**CAPN5, Calpain-5, Homo sapiens [O15484] (entries 1 to 236 of 472)**

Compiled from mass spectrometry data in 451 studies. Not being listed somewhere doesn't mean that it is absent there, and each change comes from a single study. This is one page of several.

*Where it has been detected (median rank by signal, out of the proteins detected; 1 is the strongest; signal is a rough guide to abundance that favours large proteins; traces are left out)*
- soleus muscle	no. 290 of 5800 (1 study)
- blood	no. 490 of 3400 (1 study)
- NUGC-4 cells	no. 570 of 2300 (1 study)
- gastric tumor tissue	no. 470 of 1500 (1 study)
- bile duct	no. 840 of 4600 (1 study)
- bile	no. 610 of 2000 (2 studies, 500 to 730)
- intestinal epithelial cell monolayers	no. 1000 of 5500 (1 study)
- midbrain organoids	no. 1100 of 6300 (1 study)
- enteroids	no. 1100 of 6300 (1 study)
- infected red blood cells (Plasmodium falciparum with Homo sapiens)	no. 650 of 1900 (1 study)
- iris	no. 800 of 2800 (1 study)
- prefrontal cortex	no. 1500 of 8500 (1 study)
- intestinal organoid monolayers (Homo sapiens with microbial community)	no. 1300 of 6300 (1 study)
- induced hepatocytes	no. 1200 of 5900 (1 study)
- SW1463 cells	no. 1500 of 8600 (1 study)
- intestine	no. 850 of 2600 (1 study)
- glioblastoma cells	no. 1400 of 6800 (4 studies, 560 to 3600)
- sputum	no. 540 of 960 (1 study)
- pancreas	no. 1500 of 6200 (1 study)
- colon goblet cells	no. 1600 of 6800 (1 study)
- kidney tubulointerstitium	no. 1600 of 6800 (1 study)
- colon mucosa	no. 1300 of 3700 (4 studies, 1100 to 1700)
- testis	no. 1300 of 3900 (2 studies, 790 to 1800)
- liver spheroids	no. 1600 of 5900 (1 study)
- transplanted colon organoids	no. 1500 of 4700 (1 study)
- bronchoalveolar lavage fluid	no. 960 of 2000 (1 study)
- glioblastoma primary cells	no. 1200 of 3200 (1 study)
- craniopharyngioma	no. 1300 of 3600 (1 study)
- proximal tubular epithelial cells	no. 1800 of 6400 (1 study)
- cerebral cortex	no. 1700 of 5500 (5 studies, 1100 to 3000)
- AsPC-1 cells	no. 1400 of 4000 (3 studies, 1400 to 2700)
- temporal artery	no. 1500 of 4200 (1 study)
- thoracic aorta	no. 1900 of 6800 (1 study)
- OVCAR-3 cells	no. 2200 of 8700 (2 studies, 830 to 3500)
- colon	no. 1600 of 4400 (6 studies, 810 to 2900)
- colorectal cancer organoids	no. 1900 of 6200 (3 studies, 1200 to 2000)
- olfactory bulb	no. 1300 of 3000 (2 studies, 1300 to 1400)
- glioblastoma tumor	no. 1400 of 3100 (1 study)
- sperm	no. 2000 of 6800 (2 studies, 980 to 3100)
- ocular surface	no. 1000 of 1600 (1 study)
- tear fluid	no. 1300 of 2700 (4 studies, 660 to 1700)
- brain	no. 1800 of 5100 (3 studies, 1600 to 2000)
- nasal epithelium ALI culture	no. 1700 of 4300 (1 study)
- brainstem	no. 1600 of 4000 (1 study)
- GP2d cells	no. 2100 of 6700 (1 study)
- cortical organoids	no. 1800 of 4900 (3 studies, 1400 to 1900)
- SK-N-SH cells (Homo sapiens with West Nile virus)	no. 1500 of 3200 (1 study)
- nasal epithelium ALI culture (Homo sapiens with Severe acute respiratory syndrome coronavirus 2)	no. 1700 of 4300 (1 study)
- NUGC cells	no. 1300 of 2200 (1 study)
- iPSC-derived neural cells	no. 2400 of 8300 (1 study)
- valve interstitial cells	no. 2400 of 7600 (1 study)
- adrenal gland	no. 2200 of 6300 (1 study)
- MDA-MB-435 cells	no. 1200 of 2000 (1 study)
- brown adipocytes	no. 1500 of 3100 (1 study)
- esophagus	no. 2100 of 5900 (2 studies, 1300 to 3000)
- HMC3 cells	no. 2500 of 8100 (2 studies, 2100 to 2900)
- PEO1 cells	no. 2200 of 6300 (1 study)
- LGG275 astrocytoma cells	no. 2000 of 5300 (1 study)
- premotor cortex	no. 1700 of 3700 (1 study)
- perirhinal cortex	no. 2000 of 4900 (1 study)
- white matter	no. 2100 of 5200 (2 studies, 1800 to 2300)
- lentoid bodies	no. 2700 of 8700 (1 study)
- differentiated neural progenitor cells	no. 2200 of 5900 (1 study)
- urine	no. 1300 of 2000 (1 study)
- dermal fibroblasts	no. 2200 of 5800 (7 studies, 1500 to 3300)
- aortic valve	no. 1800 of 3800 (1 study)
- iPSC-derived neuronal cells	no. 2500 of 7600 (1 study)
- OE19 cells	no. 1600 of 3200 (1 study)
- pancreatic tumor epithelium	no. 1600 of 3200 (1 study)
- temporal cortex	no. 2000 of 4800 (2 studies, 1900 to 2200)
- pancreatic stroma	no. 2100 of 5300 (1 study)
- LS180 cells	no. 3000 of 11000 (1 study)
- liver	no. 2100 of 4900 (14 studies, middle half 1900 to 2400)
- prostate tumor orthograft (Homo sapiens with Mus musculus)	no. 1600 of 3100 (1 study)
- colorectal adenoma	no. 2100 of 5200 (2 studies, 1800 to 2400)
- ovarian tumor	no. 2800 of 8900 (1 study)
- colon organoids	no. 2200 of 5400 (2 studies, 1500 to 2900)
- medulla oblongata	no. 1600 of 2900 (1 study)
- Caco-2 cells	no. 2400 of 6300 (2 studies, 1100 to 3600)
- kidney cortex	no. 2400 of 6200 (1 study)
- high-grade glioma	no. 1800 of 3500 (2 studies, 1600 to 2000)
- KGN cells	no. 2000 of 4200 (2 studies, 1700 to 2200)
- fibroblasts	no. 2500 of 7000 (4 studies, 2000 to 3000)
- kidney tubules	no. 2100 of 5000 (1 study)
- fibroblasts (Homo sapiens with Human betaherpesvirus 5)	no. 2500 of 6900 (1 study)
- Tig120 fibroblasts	no. 1800 of 3500 (1 study)
- primary hepatocytes	no. 2300 of 5400 (2 studies)
- frontal cortex	no. 2000 of 4100 (3 studies, 1800 to 2600)
- subcutaneous adipose tissue	no. 1500 of 2200 (1 study)
- OV231 cells	no. 2700 of 7200 (1 study)
- urinary bladder	no. 2100 of 4600 (1 study)
- choroid plexus organoids	no. 2500 of 6300 (1 study)
- retinal pigment epithelium	no. 2700 of 7100 (1 study)
- myospheres	no. 1600 of 2500 (1 study)
- Hs 578T cells	no. 2400 of 5800 (1 study)
- iPSC-derived midbrain progenitor cells	no. 2600 of 6700 (1 study)
- GAMG cells	no. 2600 of 6600 (1 study)
- HFE145 cells	no. 1600 of 2400 (1 study)
- LX-2 cells	no. 2800 of 7300 (2 studies, 1900 to 3600)
- metastatic pancreatic ductal adenocarcinoma tumor	no. 2700 of 7000 (1 study)
- hippocampus	no. 2100 of 4200 (3 studies, 2000 to 2500)
- iPSC-derived neurons	no. 2800 of 7500 (4 studies, 2200 to 4400)
- hepatocytes	no. 2100 of 4100 (7 studies, 1000 to 2300)
- exocrine pancreas parenchyma	no. 2500 of 5900 (1 study)
- BJ fibroblasts	no. 1600 of 2500 (1 study)
- ARPE-19 cells	no. 3000 of 8300 (1 study)
- foreskin fibroblasts	no. 2800 of 7200 (1 study)
- skeletal muscle myotubes	no. 2000 of 3600 (1 study)
- kidney	no. 2400 of 5400 (2 studies, 2400 to 2500)
- cultured adipocytes	no. 2600 of 6000 (1 study)
- meninges	no. 1900 of 3100 (1 study)
- PC-3 cells	no. 2700 of 6500 (2 studies, 2300 to 3200)
- patient-derived tumoroids	no. 2800 of 6600 (1 study)
- hepatocyte spheroids	no. 1900 of 3200 (3 studies, 1200 to 2100)
- HPAF-II cells	no. 2100 of 3800 (2 studies, 1700 to 2500)
- cerebellum	no. 2100 of 3800 (3 studies, 1600 to 2200)
- bone marrow mesenchymal stem cells	no. 2900 of 7100 (1 study)
- VCaP cells	no. 2700 of 6300 (2 studies)
- nasal mucosa	no. 2200 of 4000 (1 study)
- UM-UC-3 cells	no. 1900 of 3100 (1 study)
- induced neurons	no. 3000 of 7600 (3 studies, 2300 to 3500)
- RH36 cells	no. 2300 of 4300 (1 study)
- jejunal enteroids	no. 2900 of 6700 (1 study)
- HT-29 cells	no. 3100 of 8000 (4 studies, 1400 to 4500)
- NCI-H660 cells	no. 3400 of 9500 (1 study)
- hepatic stellate cells	no. 2800 of 6400 (1 study)
- gastric cancer cell lines	no. 3100 of 7500 (1 study)
- fibroblasts (Homo sapiens with Murine respirovirus)	no. 3000 of 7300 (1 study)
- HFFF2 cells	no. 2900 of 6700 (1 study)
- pancreatic tumor	no. 3200 of 8200 (2 studies, 3200 to 3300)
- coronary artery smooth muscle cells	no. 2200 of 3800 (1 study)
- iPSC-derived cardiomyocyte differentiation culture	no. 2400 of 4400 (1 study)
- prostate cancer organoids	no. 3000 of 7100 (1 study)
- colorectal tumor	no. 2600 of 5100 (4 studies, 2100 to 4200)
- osteoblasts	no. 3000 of 7100 (1 study)
- trophectoderm-like cells	no. 3400 of 8600 (1 study)
- jejunal enterocytes	no. 2800 of 6200 (1 study)
- HSMM-C3 cells	no. 2300 of 4100 (1 study)
- mesangial cells	no. 3000 of 6800 (1 study)
- induced pluripotent stem cells	no. 3200 of 7800 (11 studies, middle half 3000 to 3700)
- olfactory mucosa	no. 2100 of 3300 (1 study)
- occipital artery	no. 2400 of 4200 (1 study)
- IMR-90 cells	no. 3200 of 7500 (1 study)
- skin	no. 2400 of 4100 (2 studies, 1300 to 3500)
- MRC-5 cells	no. 2200 of 3500 (1 study)
- patient-derived glioblastoma cells	no. 2400 of 4100 (1 study)
- substantia nigra	no. 2700 of 5000 (2 studies, 2000 to 3400)
- HFF-1 cells	no. 3200 of 7200 (2 studies, 2900 to 3500)
- Caco-2 cells (Homo sapiens with Severe acute respiratory syndrome coronavirus 2)	no. 3000 of 6300 (2 studies, 2400 to 3700)
- entorhinal cortex	no. 2700 of 4800 (1 study)
- skin fibroblasts	no. 2800 of 5100 (4 studies, 1600 to 5600)
- jejunal mucosa	no. 3100 of 6400 (1 study)
- GSC456 glioblastoma stem cells	no. 3200 of 7000 (1 study)
- KM12 cells	no. 2900 of 5500 (2 studies, 2500 to 3200)
- U251 cells	no. 2600 of 4500 (2 studies, 2100 to 3200)
- rectal cancer	no. 2500 of 4000 (1 study)
- embryonic stem cells	no. 3300 of 7200 (5 studies, 2600 to 5000)
- LS1034 cells	no. 3500 of 7900 (1 study)
- cancer-associated fibroblasts	no. 3200 of 6700 (2 studies, 2700 to 3800)
- KM12C cells	no. 3300 of 6800 (1 study)
- pericytes	no. 3200 of 6500 (1 study)
- CA1 region of hippocampus	no. 2900 of 5300 (1 study)
- cerebral organoids	no. 3200 of 6500 (6 studies, 2200 to 4700)
- ileum	no. 2400 of 3500 (1 study)
- A-498 cells	no. 3500 of 7400 (1 study)
- HFFF-TERT fibroblasts (Homo sapiens with human cytomegalovirus)	no. 3100 of 5800 (1 study)
- diffuse intrinsic pontine glioma cells	no. 2600 of 4100 (1 study)
- anterior lens capsule	no. 3000 of 5500 (1 study)
- iPSC-derived astrocytes	no. 3400 of 6800 (4 studies, 1600 to 4800)
- cholangiocytes	no. 3600 of 7500 (1 study)
- head and neck squamous cell carcinoma tumor	no. 4000 of 9200 (1 study)
- medulloblastoma	no. 3800 of 8200 (1 study)
- Calu-3 cells (Homo sapiens with Severe acute respiratory syndrome coronavirus 2)	no. 3600 of 7400 (3 studies, 3600 to 4100)
- iPSC-derived cardioids	no. 2800 of 4600 (1 study)
- medulloblastoma tumor	no. 3800 of 8300 (1 study)
- RD cells	no. 3700 of 7700 (2 studies, 3100 to 4300)
- K029A cells	no. 3300 of 6300 (1 study)
- astrocytes	no. 3200 of 5600 (1 study)
- DKFZ-BT66 cells	no. 3200 of 5700 (1 study)
- pelvis bone marrow	no. 3200 of 5500 (1 study)
- granulosa cells	no. 3100 of 5200 (2 studies, 2700 to 3400)
- NB1 cells	no. 3900 of 8300 (2 studies, 3300 to 4500)
- iPSC-derived astrocytes (Homo sapiens with JC polyomavirus)	no. 3800 of 7600 (1 study)
- lung	no. 4300 of 9800 (2 studies, 3100 to 5400)
- SK-N-SH cells (Homo sapiens with Severe acute respiratory syndrome coronavirus 2)	no. 3000 of 4600 (1 study)
- HCCLM3 cells	no. 3300 of 5800 (1 study)
- Huh7 cells (Homo sapiens with MERS coronavirus)	no. 3600 of 6900 (1 study)
- synovial membrane	no. 3700 of 7000 (1 study)
- telencephalic organoids	no. 3400 of 5900 (1 study)
- mesenchymal stem cells	no. 3700 of 6900 (2 studies, 2800 to 4500)
- 1BR3-hTERT cells	no. 3800 of 7400 (1 study)
- LNCaP AI cells	no. 3700 of 6700 (1 study)
- astrocytes (Homo sapiens with Human immunodeficiency virus 1 with Severe acute respiratory syndrome coronavirus 2)	no. 3300 of 5600 (1 study)
- pancreatic duct-like organoids	no. 2900 of 4200 (1 study)
- Huh7 cells (Homo sapiens with SARS coronavirus)	no. 3600 of 6500 (1 study)
- HLE-B3 cells	no. 3100 of 4600 (1 study)
- Calu-3 cells	no. 3900 of 7400 (2 studies, 3700 to 4100)
- iPSC-derived endothelial cells	no. 3700 of 6700 (1 study)
- astrocytes (Homo sapiens with Severe acute respiratory syndrome coronavirus 2)	no. 3400 of 5600 (1 study)
- gingival fibroblasts (Homo sapiens with Human alphaherpesvirus 1)	no. 3300 of 5200 (1 study)
- aortic smooth muscle cells	no. 3300 of 5300 (1 study)
- KCNR cells	no. 4300 of 8700 (1 study)
- osteosarcoma cells	no. 3900 of 7100 (1 study)
- neural stem cells	no. 4200 of 8400 (2 studies, 3900 to 4600)
- dentate gyrus	no. 3300 of 4900 (1 study)
- synovial fibroblasts	no. 3600 of 6000 (1 study)
- HT-1080 cells	no. 4300 of 8200 (3 studies, 2400 to 4800)
- iPSC-derived dopaminergic neurons	no. 4400 of 8800 (1 study)
- NCI-H1975 cells	no. 4200 of 7900 (1 study)
- HUVEC	no. 4100 of 7500 (4 studies, 3300 to 5700)
- TIG-3 cells	no. 3900 of 6700 (1 study)
- pericytes (Homo sapiens with Severe acute respiratory syndrome coronavirus 2)	no. 3900 of 6500 (1 study)
- liver metastasis	no. 4000 of 7000 (1 study)
- hTERT RPE-1 cells	no. 4300 of 7800 (2 studies, 3200 to 5300)
- HFFF-TERT fibroblasts (Homo sapiens with Human betaherpesvirus 5)	no. 3800 of 6200 (1 study)
- LNCaP cells	no. 3900 of 6500 (4 studies, 2200 to 5600)
- melanoma	no. 4100 of 7300 (1 study)
- myotubes	no. 3400 of 4800 (1 study)
- HAP1 cells	no. 4500 of 8500 (3 studies, 4200 to 5200)
- pericytes (Homo sapiens with Human immunodeficiency virus 1 with Severe acute respiratory syndrome coronavirus 2)	no. 3900 of 6500 (1 study)
- KYSE-270 cells	no. 4400 of 8300 (1 study)
- SH-SY5Y cells	no. 4500 of 8400 (9 studies, middle half 4100 to 4700)
- Mast97 cells	no. 4600 of 8700 (1 study)
- HFFF2 cells (Homo sapiens with Human betaherpesvirus 5)	no. 4000 of 6800 (1 study)
- HFF-1 cells (Homo sapiens with Human betaherpesvirus 5)	no. 3500 of 5100 (1 study)
- BJ-5ta cells	no. 3900 of 6400 (1 study)
- pluripotent stem cells	no. 3700 of 5600 (1 study)
- KM12L4a cells	no. 3700 of 5600 (1 study)
- OVCAR-8 cells	no. 3900 of 6300 (2 studies, 3400 to 4400)
- right atrium	no. 3600 of 5300 (1 study)
- EA.hy926 cells	no. 4400 of 7900 (2 studies, 3800 to 5000)
- U2OS cells	no. 4300 of 7400 (9 studies, middle half 3600 to 4900)
- A549 cells (Homo sapiens with Influenza A virus)	no. 4700 of 8800 (2 studies, 4600 to 4800)
- kidney tubular epithelial cells	no. 4800 of 9200 (1 study)
- iPSC-derived midbrain dopaminergic neurons	no. 4200 of 6800 (2 studies, 3500 to 4800)
- fibroblasts (Homo sapiens with human cytomegalovirus)	no. 4100 of 6600 (1 study)